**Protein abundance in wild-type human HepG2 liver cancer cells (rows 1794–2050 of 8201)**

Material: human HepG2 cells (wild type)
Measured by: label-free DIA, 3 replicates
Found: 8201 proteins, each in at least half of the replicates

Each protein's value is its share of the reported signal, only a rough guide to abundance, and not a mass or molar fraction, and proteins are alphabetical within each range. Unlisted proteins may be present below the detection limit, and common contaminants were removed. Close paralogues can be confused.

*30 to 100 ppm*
AARS2, Alanine--tRNA ligase, mitochondrial [Q5JTZ9]
ACTL6A, Actin-like protein 6A [O96019]
ACTR1B, Beta-centractin [P42025]
AGFG1, Arf-GAP domain and FG repeat-containing protein 1 [P52594]
AGPAT5, 1-acyl-sn-glycerol-3-phosphate acyltransferase epsilon [Q9NUQ2]
AGT, Angiotensinogen [P01019]
AIFM2, Ferroptosis suppressor protein 1 [Q9BRQ8]
AKAP1, A-kinase anchor protein 1, mitochondrial [Q92667]
ALDH9A1, 4-trimethylaminobutyraldehyde dehydrogenase [P49189]
ARFGEF2, Brefeldin A-inhibited guanine nucleotide-exchange protein 2 [Q9Y6D5]
ARHGEF16, Rho guanine nucleotide exchange factor 16 [Q5VV41]
ARL5B, ADP-ribosylation factor-like protein 5B [Q96KC2]
ARPC1A, Actin-related protein 2/3 complex subunit 1A [Q92747]
ARPC1B, Actin-related protein 2/3 complex subunit 1B [O15143]
ATP13A1, Endoplasmic reticulum transmembrane helix translocase [Q9HD20]
ATRX, Transcriptional regulator ATRX [P46100]
AURKA, Aurora kinase A [O14965]
BCLAF1, Bcl-2-associated transcription factor 1 [Q9NYF8]
BPNT2, Golgi-resident adenosine 3',5'-bisphosphate 3'-phosphatase [Q9NX62]
BTF3L4, Transcription factor BTF3 homolog 4 [Q96K17]
CADM1, Cell adhesion molecule 1 [Q9BY67]
CAMK2D, Calcium/calmodulin-dependent protein kinase type II subunit delta [Q13557]
CD63, CD63 antigen [P08962]
CDC5L, Cell division cycle 5-like protein [Q99459]
CDK6, Cyclin-dependent kinase 6 [Q00534]
CEACAM1, Cell adhesion molecule CEACAM1 [P13688]
CELF1, CUG triplet repeat, RNA binding protein 1, isoform CRA_c [G5EA30]
CHD4, Chromodomain-helicase-DNA-binding protein 4 [A0A2R8Y521]
CHFR, E3 ubiquitin-protein ligase CHFR [Q96EP1]
CHMP3, Charged multivesicular body protein 3 [Q9Y3E7]
CHMP4A, Charged multivesicular body protein 4a [Q9BY43]
CIRBP, Cold-inducible RNA-binding protein [Q14011]
CLNS1A, Methylosome subunit pICln [P54105]
CMBL, Carboxymethylenebutenolidase homolog [Q96DG6]
COA6, Cytochrome c oxidase assembly factor 6 homolog [Q5JTJ3]
COG8, Conserved oligomeric Golgi complex subunit 8 [Q96MW5]
COLGALT1, Procollagen galactosyltransferase 1 [Q8NBJ5]
CORO1B, Coronin-1B [Q9BR76]
CSK, Tyrosine-protein kinase CSK [P41240]
CTNNAL1, Alpha-catulin [Q9UBT7]
CUL4B, Cullin-4B [Q13620]
DAB2IP, Disabled homolog 2-interacting protein [Q5VWQ8]
DBNL, Drebrin-like protein [Q9UJU6]
DDX27, Probable ATP-dependent RNA helicase DDX27 [Q96GQ7]
DENR, Density-regulated protein [O43583]
DHFR, Dihydrofolate reductase [P00374]
DHX30, ATP-dependent RNA helicase DHX30 [Q7L2E3]
DIAPH1, Protein diaphanous homolog 1 [O60610]
DIDO1, Death-inducer obliterator 1 [Q9BTC0]
DNPEP, Aspartyl aminopeptidase [Q9ULA0]
DPH5, Diphthine methyl ester synthase [Q9H2P9]
DTNA, Dystrobrevin alpha [Q9Y4J8]
DYNC1I2, Cytoplasmic dynein 1 intermediate chain 2 [Q13409]
EIF1AY, Eukaryotic translation initiation factor 1A, Y-chromosomal [O14602]
ELAC2, Zinc phosphodiesterase ELAC protein 2 [Q9BQ52]
EMC1, ER membrane protein complex subunit 1 [Q8N766]
EMC7, Endoplasmic reticulum membrane protein complex subunit 7 [Q9NPA0]
ENPP1, Ectonucleotide pyrophosphatase/phosphodiesterase family member 1 [P22413]
EPB41L2, Erythrocyte membrane protein band 4.1 like 2 [A0A994J5B1]
FAF2, FAS-associated factor 2 [Q96CS3]
FAM210B, Protein FAM210B, mitochondrial [Q96KR6]
FASTKD1, FAST kinase domain-containing protein 1, mitochondrial [Q53R41]
FLOT2, Flotillin-2 [Q14254]
FNTA, Protein farnesyltransferase/geranylgeranyltransferase type-1 subunit alpha [P49354]
GAS2, Growth arrest-specific protein 2 [O43903]
GBF1, Golgi-specific brefeldin A-resistance guanine nucleotide exchange factor 1 [Q92538]
GCC1, GRIP and coiled-coil domain-containing protein 1 [Q96CN9]
GDF15, Growth/differentiation factor 15 [Q99988]
GEMIN4, Gem-associated protein 4 [P57678]
GFUS, GDP-L-fucose synthase [Q13630]
GGT1, Glutathione hydrolase 1 proenzyme [P19440]
GNA11, Guanine nucleotide-binding protein subunit alpha-11 [P29992]
GNAI2, Guanine nucleotide-binding protein G(i) subunit alpha-2 [P04899]
GNB2, Guanine nucleotide-binding protein G(I)/G(S)/G(T) subunit beta-2 [P62879]
GNL3, Guanine nucleotide-binding protein-like 3 [Q9BVP2]
GOLPH3, Golgi phosphoprotein 3 [Q9H4A6]
GPATCH2L, G patch domain-containing protein 2-like [Q9NWQ4]
GPD1, Glycerol-3-phosphate dehydrogenase [NAD(+)], cytoplasmic [P21695]
GRB2, Growth factor receptor-bound protein 2 [P62993]
GSTT1, Glutathione S-transferase theta-1 [P30711]
GTF3C1, General transcription factor 3C polypeptide 1 [Q12789]
GYG1, Glycogenin-1 [P46976]
HAGH, Hydroxyacylglutathione hydrolase, mitochondrial [Q16775]
HARS2, Histidine--tRNA ligase, mitochondrial [P49590]
HBS1L, HBS1-like protein [Q9Y450]
HCFC1, Host cell factor 1 [A6NEM2]
HECTD4, HECT domain E3 ubiquitin protein ligase 4 [A0A804HJX8]
HIBCH, 3-hydroxyisobutyryl-CoA hydrolase, mitochondrial [Q6NVY1]
HLCS, Biotin--protein ligase [P50747]
HNRNPH2, Heterogeneous nuclear ribonucleoprotein H2 [P55795]
HNRNPUL1, Heterogeneous nuclear ribonucleoprotein U-like protein 1 [Q9BUJ2]
HS1BP3, HCLS1-binding protein 3 [Q53T59]
HSPBP1, Hsp70-binding protein 1 [Q9NZL4]
ILK, Scaffold protein ILK [Q13418]
IPO9, Importin-9 [Q96P70]
IQSEC1, IQ motif and Sec7 domain ArfGEF 1 [A0A3B3IRZ4]
ISG20L2, Interferon-stimulated 20 kDa exonuclease-like 2 [Q9H9L3]
ITPA, Inosine triphosphate pyrophosphatase [Q9BY32]
IVD, Isovaleryl-CoA dehydrogenase, mitochondrial [P26440]
JPT1, Jupiter microtubule associated homolog 1 [Q9UK76]
KIF1B, Kinesin-like protein KIF1B [O60333]
LAD1, Ladinin-1 [O00515]
LEO1, RNA polymerase-associated protein LEO1 [Q8WVC0]
LIN28B, Lin-28 homolog B [A0A1B0GVD3]
LPCAT3, Lysophospholipid acyltransferase 5 [Q6P1A2]
LSM1, U6 snRNA-associated Sm-like protein LSm1 [O15116]
LSM8, U6 snRNA-associated Sm-like protein LSm8 [O95777]
MAD2L1, Mitotic spindle assembly checkpoint protein MAD2A [Q13257]
MAGED1, Melanoma-associated antigen D1 [Q9Y5V3]
MAGI1, Membrane-associated guanylate kinase, WW and PDZ domain-containing protein 1 [Q96QZ7]
MAN1A1, Mannosyl-oligosaccharide 1,2-alpha-mannosidase IA [P33908]
MAP1S, Microtubule-associated protein 1S [Q66K74]
MARCKSL1, MARCKS-related protein [P49006]
MDN1, Midasin [Q9NU22]
METAP2, Methionine aminopeptidase 2 [P50579]
MFN2, Mitofusin-2 [O95140]
MMUT, Methylmalonyl-CoA mutase, mitochondrial [P22033]
MORF4L1, Mortality factor 4-like protein 1 [B3KTM8]
MPDZ, Multiple PDZ domain protein [O75970]
MRPL13, Large ribosomal subunit protein uL13m [Q9BYD1]
MRPL15, Large ribosomal subunit protein uL15m [Q9P015]
MRPL24, Large ribosomal subunit protein uL24m [Q96A35]
MRPL3, Large ribosomal subunit protein uL3m [P09001]
MRPL44, Large ribosomal subunit protein mL44 [Q9H9J2]
MRPS16, Small ribosomal subunit protein bS16m [Q9Y3D3]
MRPS17, Small ribosomal subunit protein uS17m [Q9Y2R5]
MRPS33, Small ribosomal subunit protein mS33 [Q9Y291]
MRPS35, Small ribosomal subunit protein mS35 [P82673]
MSH2, DNA mismatch repair protein Msh2 [P43246]
MSI2, RNA-binding protein Musashi homolog 2 [B4DHE8]
MSMO1, Methylsterol monooxygenase 1 [Q15800]
MT-CO1, Cytochrome c oxidase subunit 1 [P00395]
MTA1, Metastasis-associated protein MTA1 [Q13330]
MTHFD1L, Monofunctional C1-tetrahydrofolate synthase, mitochondrial [B7ZM99]
MTX1, Metaxin-1 [Q13505]
MYCBP, c-Myc-binding protein [Q99417]
MYLK, Myosin light chain kinase, smooth muscle [Q15746]
NAA50, N-alpha-acetyltransferase 50 [Q9GZZ1]
NAPA, Alpha-soluble NSF attachment protein [P54920]
NDUFA2, NADH dehydrogenase [ubiquinone] 1 alpha subcomplex subunit 2 [O43678]
NDUFAF2, NADH dehydrogenase [ubiquinone] 1 alpha subcomplex assembly factor 2 [Q8N183]
NDUFAF5, Arginine-hydroxylase NDUFAF5, mitochondrial [Q5TEU4]
NDUFC2, NADH dehydrogenase [ubiquinone] 1 subunit C2 [O95298]
NDUFS4, NADH dehydrogenase [ubiquinone] iron-sulfur protein 4, mitochondrial [O43181]
NDUFS7, NADH dehydrogenase [ubiquinone] iron-sulfur protein 7, mitochondrial [O75251]
NDUFS8, NADH dehydrogenase [ubiquinone] iron-sulfur protein 8, mitochondrial [O00217]
NELFB, Negative elongation factor B [A0A5H1ZRP4]
NOB1, RNA-binding protein NOB1 [Q9ULX3]
NOL7, U3 small nucleolar RNA-associated protein NOL7 [Q9UMY1]
NOP16, Nucleolar protein 16 [Q9Y3C1]
NPC2, NPC intracellular cholesterol transporter 2 [P61916]
NSA2, Ribosome biogenesis protein NSA2 homolog [O95478]
NUP205, Nuclear pore complex protein Nup205 [Q92621]
ORM2, Alpha-1-acid glycoprotein 2 [P19652]
OSBPL8, Oxysterol-binding protein-related protein 8 [Q9BZF1]
PALM2AKAP2, PALM2-AKAP2 fusion protein [Q9Y2D5]
PCYT1A, Choline-phosphate cytidylyltransferase A [P49585]
PDIA5, Protein disulfide-isomerase A5 [Q14554]
PDSS1, All trans-polyprenyl-diphosphate synthase PDSS1 [Q5T2R2]
PFDN6, Prefoldin subunit 6 [O15212]
PGAM5, Serine/threonine-protein phosphatase PGAM5, mitochondrial [Q96HS1]
PHYHIPL, Phytanoyl-CoA hydroxylase-interacting protein-like [Q96FC7]
PIK3C2A, Phosphatidylinositol 4-phosphate 3-kinase C2 domain-containing subunit alpha [O00443]
PIPOX, Peroxisomal sarcosine oxidase [Q9P0Z9]
PITPNB, Phosphatidylinositol transfer protein beta isoform [P48739]
PLCB1, 1-phosphatidylinositol 4,5-bisphosphate phosphodiesterase beta-1 [Q9NQ66]
PNO1, RNA-binding protein PNO1 [Q9NRX1]
POLR2A, DNA-directed RNA polymerase subunit [A0AAG2TJB2]
POLR3F, DNA-directed RNA polymerase III subunit RPC6 [Q9H1D9]
PPIL2, RING-type E3 ubiquitin-protein ligase PPIL2 [Q13356]
PPP1R7, Protein phosphatase 1 regulatory subunit 7 [Q15435]
PPP2R5D, Serine/threonine-protein phosphatase 2A 56 kDa regulatory subunit delta isoform [Q14738]
PREP, Prolyl endopeptidase [P48147]
PRPS1, Ribose-phosphate pyrophosphokinase 1 [P60891]
PRRC1, Protein PRRC1 [Q96M27]
PSMD10, 26S proteasome non-ATPase regulatory subunit 10 [O75832]
PSMD9, 26S proteasome non-ATPase regulatory subunit 9 [O00233]
PTPRK, Receptor-type tyrosine-protein phosphatase kappa [Q15262]
QKI, KH domain-containing RNA-binding protein QKI [Q96PU8]
QNG1, Queuosine 5'-phosphate N-glycosylase/hydrolase [Q5T6V5]
RAB1B, Ras-related protein Rab-1B [Q9H0U4]
RALGAPB, Ral GTPase-activating protein subunit beta [Q86X10]
RAVER1, Ribonucleoprotein PTB-binding 1 [A0A087WZ13]
RBM12B, RNA-binding protein 12B [Q8IXT5]
RBM42, RNA-binding protein 42 [Q9BTD8]
RCL1, RNA 3'-terminal phosphate cyclase-like protein [Q9Y2P8]
RCN1, Reticulocalbin-1 [Q15293]
RCN2, Reticulocalbin-2 [Q14257]
RELA, Transcription factor p65 [Q04206]
RFC2, Replication factor C subunit 2 [P35250]
RICTOR, Rapamycin-insensitive companion of mTOR [Q6R327]
RPA3, Replication protein A 14 kDa subunit [P35244]
RRS1, Ribosome biogenesis regulatory protein homolog [Q15050]
SAR1B, Small COPII coat GTPase SAR1B [Q9Y6B6]
SART3, Spliceosome associated factor 3, U4/U6 recycling protein [A0A499FI31]
SCCPDH, Saccharopine dehydrogenase-like oxidoreductase [Q8NBX0]
SEC11C, Signal peptidase complex catalytic subunit SEC11C [Q9BY50]
SEC24C, Protein transport protein Sec24C [P53992]
SELENOT, Thioredoxin reductase-like selenoprotein T [P62341]
SEPTIN11, Septin-11 [Q9NVA2]
SH3BGRL3, SH3 domain-binding glutamic acid-rich-like protein 3 [Q9H299]
SKIC2, Superkiller complex protein 2 [Q15477]
SLC16A1, Monocarboxylate transporter 1 [P53985]
SMARCC2, SWI/SNF complex subunit SMARCC2 [Q8TAQ2]
SMCHD1, Structural maintenance of chromosomes flexible hinge domain-containing protein 1 [A6NHR9]
SMN1, Survival motor neuron protein [Q16637]
SNRPF, Small nuclear ribonucleoprotein F [P62306]
SNX1, Sorting nexin-1 [Q13596]
SP100, Nuclear autoantigen Sp-100 [P23497]
SRFBP1, Serum response factor-binding protein 1 [Q8NEF9]
SRP19, Signal recognition particle 19 kDa protein [P09132]
SRRM2, Serine/arginine repetitive matrix protein 2 [Q9UQ35]
STAM, Signal transducing adapter molecule 1 [Q92783]
SUCLA2, Succinate--CoA ligase [ADP-forming] subunit beta, mitochondrial [Q9P2R7]
TANGO6, Transport and Golgi organization protein 6 homolog [Q9C0B7]
TBC1D9B, TBC1 domain family member 9B [Q66K14]
TBRG4, FAST kinase domain-containing protein 4 [Q969Z0]
TELO2, Telomere length regulation protein TEL2 homolog [Q9Y4R8]
TFB1M, Dimethyladenosine transferase 1, mitochondrial [Q8WVM0]
THOC2, THO complex subunit 2 [Q8NI27]
THOC3, THO complex subunit 3 [Q96J01]
TIAL1, Nucleolysin TIAR [Q01085]
TK1, Thymidine kinase, cytosolic [P04183]
TMED2, Transmembrane emp24 domain-containing protein 2 [Q15363]
TMED4, Transmembrane emp24 domain-containing protein 4 [Q7Z7H5]
TMX2, Thioredoxin-related transmembrane protein 2 [Q9Y320]
TMX4, Thioredoxin-related transmembrane protein 4 [Q9H1E5]
TNKS1BP1, 182 kDa tankyrase-1-binding protein [Q9C0C2]
TPM1, Tropomyosin 1 [H7BYY1]
TPR, Nucleoprotein TPR [P12270]
TRAPPC2L, Trafficking protein particle complex subunit 2-like protein [Q9UL33]
TSNAX, Translin-associated protein X [Q99598]
TSPYL1, Testis-specific Y-encoded-like protein 1 [Q9H0U9]
U2SURP, U2 snRNP-associated SURP motif-containing protein [O15042]
UBA6, Ubiquitin-like modifier-activating enzyme 6 [A0AVT1]
UBAP2L, Ubiquitin associated protein 2 like [A0AA34QVE6]
UBE2M, NEDD8-conjugating enzyme Ubc12 [P61081]
UBR4, E3 ubiquitin-protein ligase UBR4 [Q5T4S7]
UNC45A, Protein unc-45 homolog A [Q9H3U1]
UQCRH, Cytochrome b-c1 complex subunit 6, mitochondrial [P07919]
UROD, Uroporphyrinogen decarboxylase [P06132]
USF2, Upstream stimulatory factor 2 [Q15853]
USP10, Ubiquitin carboxyl-terminal hydrolase 10 [Q14694]
USP39, Ubiquitin carboxyl-terminal hydrolase 39 [Q53GS9]
UTP18, U3 small nucleolar RNA-associated protein 18 homolog [Q9Y5J1]
VAMP3, Vesicle-associated membrane protein 3 [Q15836]
VMA21, Vacuolar ATPase assembly integral membrane protein VMA21 [Q3ZAQ7]
VPS29, Vacuolar protein sorting-associated protein 29 [Q9UBQ0]
VPS54, Vacuolar protein sorting-associated protein 54 [Q9P1Q0]
VTI1B, Vesicle transport through interaction with t-SNAREs homolog 1B [Q9UEU0]
WDR46, WD repeat-containing protein 46 [O15213]
WFS1, Wolframin [O76024]
YARS2, Tyrosine--tRNA ligase, mitochondrial [Q9Y2Z4]
ZNF106, Zinc finger protein 106 [Q9H2Y7]
ZNF189, Zinc finger protein 189 [O75820]
ZNF207, BUB3-interacting and GLEBS motif-containing protein ZNF207 [O43670]
ZRANB2, Zinc finger Ran-binding domain-containing protein 2 [O95218]